## TG 16:1_17:1_18:2

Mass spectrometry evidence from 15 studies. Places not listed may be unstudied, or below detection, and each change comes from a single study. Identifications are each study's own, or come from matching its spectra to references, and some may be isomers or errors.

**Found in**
- MIA PaCa-2 cells (Homo sapiens); 2 studies
- ear skin (Mus musculus); 2 studies
- liver (Mus musculus); 2 studies
- Angus cells (Canis lupus familiaris); 1 study
- C2 cells (Canis lupus familiaris); 1 study
- CMT27 cells (Canis lupus familiaris); 1 study
- Moresco cells (Canis lupus familiaris); 1 study
- OSA8 cells (Canis lupus familiaris); 1 study
- Tyler1 cells (Canis lupus familiaris); 1 study
- bone (Homo sapiens); 1 study
- blood plasma (Homo sapiens); 1 study
- PANC-1 cells (Homo sapiens); 1 study
- adrenal gland (Mus musculus); 1 study
- skeletal muscle (Mus musculus); 1 study
- small intestine (Mus musculus); 1 study
- testis (Mus musculus); 1 study
- blood serum (Mus musculus); 1 study
- inguinal adipose tissue (Mus musculus); 1 study
- perigonadal adipose tissue (Mus musculus); 1 study
- lung (Mus musculus); 1 study
- liver tumor (Mus musculus); 1 study
- perigonadal white adipose tissue (Mus musculus); 1 study

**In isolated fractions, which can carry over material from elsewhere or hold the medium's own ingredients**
- skeletal muscle, mitochondria (Mus musculus); 1 study
- blood plasma, lipoprotein fractions (Mus musculus); 1 study

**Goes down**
- high-fat diet vs chow diet, both with plain water — serum of adult male C57BL/6 mice — 3.4× (n=11)
- Spade vs wild type at 8 weeks — ear skin of mice at 8 weeks of age — 1.6× (n=4)
- Spade vs wild type at 10 weeks — ear skin of mice at 10 weeks of age — 2.9× (n=3)